**SRR – L-serine ammonia-lyase, Macaca fascicularis**

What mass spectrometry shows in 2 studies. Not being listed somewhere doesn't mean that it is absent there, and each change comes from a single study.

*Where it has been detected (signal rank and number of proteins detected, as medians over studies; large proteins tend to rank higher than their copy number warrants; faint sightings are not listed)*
- cerebral cortex	no. 1700 of 5300 (1 study)
- spinal cord	no. 2300 of 5200 (1 study)

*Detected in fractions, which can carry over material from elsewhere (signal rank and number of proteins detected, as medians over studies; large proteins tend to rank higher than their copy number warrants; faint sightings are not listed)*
- cerebral cortex, synaptosomes	no. 910 of 7900 (1 study)